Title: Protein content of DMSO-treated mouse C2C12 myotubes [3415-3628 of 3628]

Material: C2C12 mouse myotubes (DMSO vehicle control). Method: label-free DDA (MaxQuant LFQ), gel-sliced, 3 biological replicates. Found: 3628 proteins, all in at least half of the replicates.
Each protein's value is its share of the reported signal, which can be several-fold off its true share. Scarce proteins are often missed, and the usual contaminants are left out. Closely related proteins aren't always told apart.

3415. Zfyve1 (Zinc finger FYVE domain-containing protein 1); 6.6 ppm
3416. Ldlr (Low-density lipoprotein receptor); 6.6 ppm, found in 2 of 3
3417. Ngly1 (Peptide-N(4)-(N-acetyl-beta-glucosaminyl)asparagine amidase); 6.6 ppm, found in 2 of 3
3418. Ankrd13a/Ankrd13d (Ankyrin repeat domain-containing protein 13A); 6.5 ppm
3419. Trim56 (E3 ubiquitin-protein ligase TRIM56); 6.5 ppm
3420. Ppp1r21 (Protein phosphatase 1 regulatory subunit 21); 6.5 ppm, found in 2 of 3
3421. Etv6 (Transcription factor ETV6); 6.5 ppm, found in 2 of 3
3422. Smarca4 (SWI/SNF-related matrix-associated actin-dependent regulator of chromatin subfamily A member 4); 6.5 ppm, found in 2 of 3
3423. Nvl (Nuclear valosin-containing protein-like); 6.5 ppm
3424. Mta2 (Metastasis-associated protein MTA2); 6.5 ppm
3425. Ahdc1 (Transcription factor Gibbin); 6.5 ppm
3426. Dnhd1 (Dynein heavy chain domain-containing protein 1); 6.4 ppm, found in 2 of 3
3427. Fry (Protein furry homolog); 6.4 ppm
3428. Tbc1d10b (TBC1 domain family member 10B); 6.4 ppm
3429. Ipo13 (Importin-13); 6.4 ppm
3430. Lrrfip2 (Leucine-rich repeat flightless-interacting protein 2); 6.4 ppm, found in 2 of 3
3431. Tmem132a (Transmembrane protein 132A); 6.4 ppm
3432. Meak7 (MTOR-associated protein MEAK7); 6.4 ppm, found in 2 of 3
3433. Tmem175 (Endosomal/lysosomal proton channel TMEM175); 6.3 ppm, found in 2 of 3
3434. Aspscr1 (Tether containing UBX domain for GLUT4); 6.3 ppm
3435. Rpap3 (RNA polymerase II-associated protein 3); 6.3 ppm
3436. Anpep (Aminopeptidase N); 6.3 ppm
3437. Pgap1 (GPI inositol-deacylase); 6.3 ppm
3438. Mgat1 (Alpha-1,3-mannosyl-glycoprotein 2-beta-N-acetylglucosaminyltransferase); 6.3 ppm, found in 2 of 3
3439. Hspa12a (Heat shock 70 kDa protein 12A); 6.3 ppm
3440. Tut7 (Terminal uridylyltransferase 7); 6.3 ppm
3441. Nhsl3 (NHS-like protein 3); 6.3 ppm
3442. Itsn2 (Intersectin-2); 6.2 ppm, found in 2 of 3
3443. Ankzf1 (tRNA endonuclease ANKZF1); 6.2 ppm, found in 2 of 3
3444. Trmt6 (tRNA (adenine(58)-N(1))-methyltransferase non-catalytic subunit TRM6); 6.2 ppm, found in 2 of 3
3445. Exoc8 (Exocyst complex component 8); 6.2 ppm
3446. Rnf20 (E3 ubiquitin-protein ligase BRE1A); 6.2 ppm, found in 2 of 3
3447. Zc3hc1 (Zinc finger C3HC-type protein 1); 6.2 ppm
3448. Man2a2 (Alpha-mannosidase 2x); 6.1 ppm
3449. Srek1 (Splicing regulatory glutamine/lysine-rich protein 1); 6 ppm
3450. Dhx57 (Putative ATP-dependent RNA helicase DHX57); 6 ppm
3451. Crnkl1 (Crooked neck-like protein 1); 6 ppm
3452. Tacc1 (Transforming acidic coiled-coil-containing protein 1); 6 ppm
3453. Ranbp9 (Ran-binding protein 9); 6 ppm, found in 2 of 3
3454. Lrch4 (Leucine-rich repeat and calponin homology domain-containing protein 4); 6 ppm
3455. Rin3 (Ras and Rab interactor 3); 6 ppm
3456. Rbm15 (RNA-binding protein 15); 6 ppm
3457. Rfc3 (Replication factor C subunit 3); 5.9 ppm
3458. Cr1l/Erbb4 (Complement component receptor 1-like protein); 5.9 ppm, found in 2 of 3
3459. Thada (tRNA (32-2'-O)-methyltransferase regulator THADA); 5.9 ppm
3460. Ascc1 (Activating signal cointegrator 1 complex subunit 1); 5.9 ppm, found in 2 of 3
3461. Retreg3 (Reticulophagy regulator 3); 5.9 ppm, found in 2 of 3
3462. Fam83h (Protein FAM83H); 5.9 ppm
3463. Sh3d19 (SH3 domain-containing protein 19); 5.8 ppm, found in 2 of 3
3464. Lrrc41 (Leucine-rich repeat-containing protein 41); 5.8 ppm
3465. Tsc1 (Hamartin); 5.8 ppm
3466. Rrad (GTP-binding protein RAD); 5.8 ppm, found in 2 of 3
3467. Rictor (Rapamycin-insensitive companion of mTOR); 5.8 ppm
3468. Lyar (Cell growth-regulating nucleolar protein); 5.7 ppm, found in 2 of 3
3469. Fmr1 (Fragile X messenger ribonucleoprotein 1); 5.7 ppm, found in 2 of 3
3470. Pacs1 (Phosphofurin acidic cluster sorting protein 1); 5.6 ppm
3471. Ano6 (Anoctamin-6); 5.6 ppm, found in 2 of 3
3472. Ripk1 (Receptor-interacting serine/threonine-protein kinase 1); 5.6 ppm
3473. Man2c1 (Alpha-mannosidase 2C1); 5.6 ppm
3474. Gmpr2 (GMP reductase 2); 5.6 ppm, found in 2 of 3
3475. Top1 (DNA topoisomerase 1); 5.6 ppm, found in 2 of 3
3476. Ank3 (Ankyrin-3); 5.5 ppm, found in 2 of 3
3477. Trmt1l (tRNA (guanine(27)-N(2))-dimethyltransferase); 5.5 ppm
3478. Mgat2 (Alpha-1,6-mannosyl-glycoprotein 2-beta-N-acetylglucosaminyltransferase); 5.5 ppm, found in 2 of 3
3479. Toe1 (Target of EGR1 protein 1); 5.5 ppm
3480. Cpt1a (Carnitine O-palmitoyltransferase 1, liver isoform); 5.5 ppm, found in 2 of 3
3481. Arsa (Arylsulfatase A); 5.4 ppm, found in 2 of 3
3482. Prpf4 (U4/U6 small nuclear ribonucleoprotein Prp4); 5.4 ppm, found in 2 of 3
3483. Trip13 (Pachytene checkpoint protein 2 homolog); 5.4 ppm, found in 2 of 3
3484. Stk25 (Serine/threonine-protein kinase 25); 5.4 ppm, found in 2 of 3
3485. Mtcl1 (Microtubule cross-linking factor 1); 5.4 ppm
3486. Babam1 (BRISC and BRCA1-A complex member 1); 5.4 ppm, found in 2 of 3
3487. Elp2 (Elongator complex protein 2); 5.3 ppm, found in 2 of 3
3488. Smg9 (Nonsense-mediated mRNA decay factor SMG9); 5.3 ppm, found in 2 of 3
3489. Scyl2 (SCY1-like protein 2); 5.3 ppm
3490. Ptpn2 (Tyrosine-protein phosphatase non-receptor type 2); 5.3 ppm, found in 2 of 3
3491. Bcas3 (BCAS3 microtubule associated cell migration factor); 5.2 ppm
3492. Atg4b (Cysteine protease ATG4B); 5.2 ppm, found in 2 of 3
3493. Ptprk (Receptor-type tyrosine-protein phosphatase kappa); 5.2 ppm
3494. Nfkb1 (Nuclear factor NF-kappa-B p105 subunit); 5.1 ppm
3495. Yes1 (Tyrosine-protein kinase Yes); 5.1 ppm, found in 2 of 3
3496. Q9CYI0 (Protein Njmu-R1); 5.1 ppm, found in 2 of 3
3497. Tmem168 (Transmembrane protein 168); 5.1 ppm, found in 2 of 3
3498. Arfgef1 (Brefeldin A-inhibited guanine nucleotide-exchange protein 1); 5.1 ppm
3499. Dennd4c (DENN domain-containing protein 4C); 5.1 ppm
3500. Tacc2 (Transforming acidic coiled-coil-containing protein 2); 5 ppm
3501. Nelfcd (Negative elongation factor D); 5 ppm
3502. Slc2a8 (Solute carrier family 2, facilitated glucose transporter member 8); 5 ppm, found in 2 of 3
3503. Tcf25 (Ribosome quality control complex subunit TCF25); 5 ppm
3504. Elmo2 (Engulfment and cell motility protein 2); 5 ppm, found in 2 of 3
3505. Ccar1 (Cell division cycle and apoptosis regulator protein 1); 5 ppm, found in 2 of 3
3506. Scly (Selenocysteine lyase); 5 ppm, found in 2 of 3
3507. Dpy19l1 (Protein C-mannosyl-transferase DPY19L1); 5 ppm, found in 2 of 3
3508. Carmil1 (F-actin-uncapping protein LRRC16A); 5 ppm
3509. Ddx47 (Probable ATP-dependent RNA helicase DDX47); 4.9 ppm
3510. Smpdl3b (Acid sphingomyelinase-like phosphodiesterase 3b); 4.9 ppm, found in 2 of 3
3511. Fam171a2 (Protein FAM171A2); 4.9 ppm, found in 2 of 3
3512. Tti1 (TELO2-interacting protein 1 homolog); 4.9 ppm
3513. Med25/Ptov1 (Mediator of RNA polymerase II transcription subunit 25); 4.8 ppm
3514. Anapc1 (Anaphase-promoting complex subunit 1); 4.8 ppm, found in 2 of 3
3515. Shc1 (SHC-transforming protein 1); 4.8 ppm, found in 2 of 3
3516. Pml (Protein PML); 4.8 ppm, found in 2 of 3
3517. Pltp (Phospholipid transfer protein); 4.8 ppm
3518. Lonp2 (Lon protease homolog 2, peroxisomal); 4.8 ppm
3519. Mospd2 (Motile sperm domain-containing protein 2); 4.8 ppm, found in 2 of 3
3520. Reps1 (RalBP1-associated Eps domain-containing protein 1); 4.7 ppm
3521. Hsdl1 (Inactive hydroxysteroid dehydrogenase-like protein 1); 4.7 ppm, found in 2 of 3
3522. Ctu2 (Cytoplasmic tRNA 2-thiolation protein 2); 4.7 ppm, found in 2 of 3
3523. Tbc1d22a (TBC1 domain family member 22A); 4.7 ppm
3524. Spast (Spastin); 4.6 ppm, found in 2 of 3
3525. Ddx50 (ATP-dependent RNA helicase DDX50); 4.6 ppm, found in 2 of 3
3526. Ddx51 (ATP-dependent RNA helicase DDX51); 4.6 ppm
3527. Trit1 (tRNA dimethylallyltransferase); 4.6 ppm, found in 2 of 3
3528. Tulp3 (Tubby-related protein 3); 4.6 ppm, found in 2 of 3
3529. Nop58 (Nucleolar protein 58); 4.5 ppm, found in 2 of 3
3530. Trmt10c (tRNA methyltransferase 10 homolog C); 4.5 ppm, found in 2 of 3
3531. Sf3a2 (Splicing factor 3A subunit 2); 4.5 ppm, found in 2 of 3
3532. Acin1 (Apoptotic chromatin condensation inducer in the nucleus); 4.5 ppm
3533. Lpar1 (Lysophosphatidic acid receptor 1); 4.5 ppm, found in 2 of 3
3534. Smarca5 (SWI/SNF-related matrix-associated actin-dependent regulator of chromatin subfamily A member 5); 4.5 ppm, found in 2 of 3
3535. Rfc2 (Replication factor C subunit 2); 4.4 ppm, found in 2 of 3
3536. Fhod1 (FH1/FH2 domain-containing protein 1); 4.4 ppm
3537. Cyp1b1 (Cytochrome P450 1B1); 4.4 ppm
3538. Rps6ka4 (Ribosomal protein S6 kinase alpha-4); 4.4 ppm
3539. Mical2 ([F-actin]-monooxygenase MICAL2); 4.4 ppm
3540. Arhgef10l (Rho guanine nucleotide exchange factor 10-like protein); 4.4 ppm, found in 2 of 3
3541. Ciao3 (Cytosolic iron-sulfur assembly component 3); 4.4 ppm, found in 2 of 3
3542. Baiap2 (BAR/IMD domain-containing adapter protein 2); 4.3 ppm, found in 2 of 3
3543. Serinc1 (Serine incorporator 1); 4.3 ppm, found in 2 of 3
3544. Dip2a (Disco-interacting protein 2 homolog A); 4.3 ppm, found in 2 of 3
3545. Dolk (Dolichol kinase); 4.3 ppm
3546. Desi1 (Desumoylating isopeptidase 1); 4.2 ppm
3547. Gfod1/Gfod2 (Glucose-fructose oxidoreductase domain-containing protein 1); 4.2 ppm, found in 2 of 3
3548. Dvl3/Dvl2 (Segment polarity protein dishevelled homolog DVL-3); 4.2 ppm, found in 2 of 3
3549. Rfc4 (Replication factor C subunit 4); 4.2 ppm, found in 2 of 3
3550. Gprc5c (G-protein coupled receptor family C group 5 member C); 4.2 ppm, found in 2 of 3
3551. Ptpn9 (Tyrosine-protein phosphatase non-receptor type 9); 4.2 ppm, found in 2 of 3
3552. Arfip2 (Arfaptin-2); 4.2 ppm, found in 2 of 3
3553. Znf598 (E3 ubiquitin-protein ligase ZNF598); 4.2 ppm, found in 2 of 3
3554. Ik (Protein Red); 4.2 ppm, found in 2 of 3
3555. Osbpl1a (Oxysterol-binding protein-related protein 1); 4.2 ppm, found in 2 of 3
3556. Add1/Add2 (Alpha-adducin); 4.1 ppm, found in 2 of 3
3557. Vipas39 (Spermatogenesis-defective protein 39 homolog); 4.1 ppm, found in 2 of 3
3558. Ptpn21 (Tyrosine-protein phosphatase non-receptor type 21); 4 ppm, found in 2 of 3
3559. Wipi2 (WD repeat domain phosphoinositide-interacting protein 2); 4 ppm, found in 2 of 3
3560. Mfsd10 (Major facilitator superfamily domain-containing protein 10); 4 ppm, found in 2 of 3
3561. Rnf213 (E3 ubiquitin-protein ligase RNF213); 4 ppm
3562. Cttnbp2nl (CTTNBP2 N-terminal-like protein); 4 ppm, found in 2 of 3
3563. Atg2b (Autophagy-related protein 2 homolog B); 3.9 ppm, found in 2 of 3
3564. Cemip2 (Cell surface hyaluronidase); 3.9 ppm, found in 2 of 3
3565. Ctc1 (CST complex subunit CTC1); 3.9 ppm, found in 2 of 3
3566. Oplah (5-oxoprolinase); 3.9 ppm
3567. Tpcn1 (Two pore calcium channel protein 1); 3.9 ppm, found in 2 of 3
3568. St6galnac4 (Alpha-N-acetyl-neuraminyl-2,3-beta-galactosyl-1,3-N-acetyl-galactosaminide alpha-2,6-sialyltransferase); 3.8 ppm, found in 2 of 3
3569. Adam17 (Disintegrin and metalloproteinase domain-containing protein 17); 3.8 ppm, found in 2 of 3
3570. Numa1 (Nuclear mitotic apparatus protein 1); 3.8 ppm, found in 2 of 3
3571. Cux1 (Protein CASP); 3.8 ppm
3572. Heatr5b (HEAT repeat-containing protein 5B); 3.8 ppm
3573. Mapk8ip3 (C-Jun-amino-terminal kinase-interacting protein 3); 3.7 ppm
3574. Afg2b (ATPase family gene 2 protein homolog B); 3.7 ppm
3575. Lrrk2 (Leucine-rich repeat serine/threonine-protein kinase 2); 3.7 ppm
3576. Myo1d (Unconventional myosin-Id); 3.7 ppm, found in 2 of 3
3577. Tars2 (Threonine--tRNA ligase, mitochondrial); 3.7 ppm, found in 2 of 3
3578. Tmem38b (Trimeric intracellular cation channel type B); 3.6 ppm
3579. Ubxn7 (UBX domain-containing protein 7); 3.6 ppm, found in 2 of 3
3580. Abcc1 (Multidrug resistance-associated protein 1); 3.6 ppm, found in 2 of 3
3581. Xpo4 (Exportin-4); 3.6 ppm, found in 2 of 3
3582. Rad21 (Double-strand-break repair protein rad21 homolog); 3.6 ppm, found in 2 of 3
3583. Cog3 (Conserved oligomeric Golgi complex subunit 3); 3.6 ppm, found in 2 of 3
3584. Kiaa2013 (Uncharacterized protein KIAA2013); 3.5 ppm
3585. Cyld (Ubiquitin carboxyl-terminal hydrolase CYLD); 3.5 ppm
3586. Nle1 (Notchless protein homolog 1); 3.5 ppm, found in 2 of 3
3587. Supt6h (Transcription elongation factor SPT6); 3.4 ppm, found in 2 of 3
3588. Slc37a2 (Glucose-6-phosphate exchanger SLC37A2); 3.4 ppm, found in 2 of 3
3589. Ddi2 (Protein DDI1 homolog 2); 3.4 ppm, found in 2 of 3
3590. Poglut2 (Protein O-glucosyltransferase 2); 3.3 ppm, found in 2 of 3
3591. Exoc6b (Exocyst complex component 6B); 3.3 ppm, found in 2 of 3
3592. Brat1 (Integrator complex assembly factor BRAT1); 3.2 ppm
3593. Mtmr6 (Phosphatidylinositol-3,5-bisphosphate 3-phosphatase MTMR6); 3.2 ppm, found in 2 of 3
3594. Cnot10 (CCR4-NOT transcription complex subunit 10); 3.2 ppm, found in 2 of 3
3595. Tanc1 (Protein TANC1); 3.1 ppm, found in 2 of 3
3596. Gtf3c1 (General transcription factor 3C polypeptide 1); 3 ppm, found in 2 of 3
3597. Clcn6 (H(+)/Cl(-) exchange transporter 6); 3 ppm, found in 2 of 3
3598. Pacc1 (Proton-activated chloride channel); 3 ppm, found in 2 of 3
3599. Ccdc9 (Coiled-coil domain-containing protein 9); 2.9 ppm, found in 2 of 3
3600. Mad1l1 (Mitotic spindle assembly checkpoint protein MAD1); 2.9 ppm, found in 2 of 3
3601. Parp12 (Protein mono-ADP-ribosyltransferase PARP12); 2.9 ppm, found in 2 of 3
3602. Yipf6 (Protein YIPF6); 2.9 ppm, found in 2 of 3
3603. Ints4 (Integrator complex subunit 4); 2.8 ppm, found in 2 of 3
3604. Slc4a2 (Anion exchange protein 2); 2.7 ppm, found in 2 of 3
3605. Cdan1 (Codanin-1); 2.7 ppm
3606. Wdr7 (WD repeat-containing protein 7); 2.7 ppm, found in 2 of 3
3607. Pik3c2a (Phosphatidylinositol 4-phosphate 3-kinase C2 domain-containing subunit alpha); 2.6 ppm
3608. Smg5 (Nonsense-mediated mRNA decay factor SMG5); 2.6 ppm
3609. Ugt1a6 (UDP-glucuronosyltransferase 1A6); 2.5 ppm, found in 2 of 3
3610. Cant1 (Soluble calcium-activated nucleotidase 1); 2.4 ppm, found in 2 of 3
3611. Arvcf (Splicing regulator ARVCF); 2.4 ppm
3612. Stk38 (Serine/threonine-protein kinase 38); 2.4 ppm, found in 2 of 3
3613. Maged1 (Melanoma-associated antigen D1); 2.3 ppm
3614. Irf2bp1 (Interferon regulatory factor 2-binding protein 1); 2.2 ppm, found in 2 of 3
3615. Usp13 (Ubiquitin carboxyl-terminal hydrolase 13); 2.2 ppm, found in 2 of 3
3616. Ppil4 (Peptidyl-prolyl cis-trans isomerase-like 4); 2.1 ppm, found in 2 of 3
3617. Orc2 (Origin recognition complex subunit 2); 2.1 ppm, found in 2 of 3
3618. Srsf4 (Serine/arginine-rich splicing factor 4); 2.1 ppm, found in 2 of 3
3619. Egfr (Epidermal growth factor receptor); 2.1 ppm, found in 2 of 3
3620. Tax1bp1 (Tax1-binding protein 1 homolog); 2 ppm, found in 2 of 3
3621. Appl2 (DCC-interacting protein 13-beta); 2 ppm
3622. Wdr70 (WD repeat-containing protein 70); 1.8 ppm, found in 2 of 3
3623. Dym (Dymeclin); 1.6 ppm, found in 2 of 3
3624. Dnaja4 (DnaJ homolog subfamily A member 4); 1.5 ppm, found in 2 of 3
3625. Arhgap28 (Rho GTPase-activating protein 28); 0.99 ppm, found in 2 of 3
3626. Dock1 (Dedicator of cytokinesis protein 1); 0.93 ppm
3627. Hmbs (Porphobilinogen deaminase); 0.78 ppm, found in 2 of 3
3628. Ahcyl2 (Putative adenosylhomocysteinase 3); 0.53 ppm, found in 2 of 3